NCKAP1, Nck-associated protein 1 in Macaca mulatta

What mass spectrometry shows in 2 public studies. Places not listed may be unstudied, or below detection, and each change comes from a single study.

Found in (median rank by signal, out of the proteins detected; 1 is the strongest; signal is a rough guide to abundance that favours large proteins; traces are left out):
- frontal pole: #410 of 6000 (1 study)
- superior temporal gyrus: #450 of 6000 (1 study)
- hippocampus: #450 of 5800 (1 study)
- femoral artery: #370 of 3500 (1 study)
- supramarginal gyrus: #490 of 6200 (1 study)
- hypothalamus: #700 of 6100 (1 study)
- lung: #1200 of 6200 (1 study)
- dorsolateral prefrontal cortex: #580 of 1100 (1 study)
- entorhinal cortex: #670 of 1300 (1 study)
- primary visual cortex: #740 of 1200 (1 study)
- stomach: #1700 of 6600 (1 study)
- aortic arch: #1500 of 4800 (1 study)
- spleen: #1800 of 6400 (1 study)
- femoral vein: #1300 of 3300 (1 study)
- pituitary gland: #2000 of 7200 (1 study)
- fallopian tube: #1800 of 6400 (1 study)
- carotid artery: #1600 of 4500 (1 study)
- uterus: #1700 of 4800 (1 study)
- cecum: #2000 of 6500 (1 study)
- pancreas: #1800 of 5300 (1 study)
- adrenal gland: #2200 of 7100 (1 study)
- ileocecum: #2100 of 5300 (1 study)
- ovary: #2000 of 4400 (1 study)
- skin of back: #2200 of 5300 (1 study)
- thyroid gland: #2200 of 5000 (1 study)
- duodenum: #2400 of 5900 (1 study)
- kidney: #2400 of 5900 (1 study)
- liver: #2900 of 4900 (1 study)